Title: ppk9 – Protein kinase domain-containing protein ppk9 in Schizosaccharomyces pombe

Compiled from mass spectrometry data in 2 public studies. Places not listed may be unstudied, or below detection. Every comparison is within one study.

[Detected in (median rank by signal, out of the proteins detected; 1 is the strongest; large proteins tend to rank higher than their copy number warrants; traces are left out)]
cultured cells	no. 2500 of 3600 (1 study)

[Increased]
Schizosaccharomyces pombe whole-cell lysates | phosphate-free medium for 12 h vs before starvation | 1.6x
Schizosaccharomyces pombe whole-cell lysates | phosphate-free medium for 24 h vs before starvation | 2.2x